**Inactive rhomboid protein (RHBDF2) in Sus scrofa**

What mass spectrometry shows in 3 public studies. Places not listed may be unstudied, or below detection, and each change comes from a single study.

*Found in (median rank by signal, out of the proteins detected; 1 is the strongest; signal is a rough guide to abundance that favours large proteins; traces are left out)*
- granulosa cells — #1700 of 4300 (1 study)
- anterior pituitary cells — #2600 of 6400 (1 study)
- pancreatic ductal organoids — #3300 of 8300 (1 study)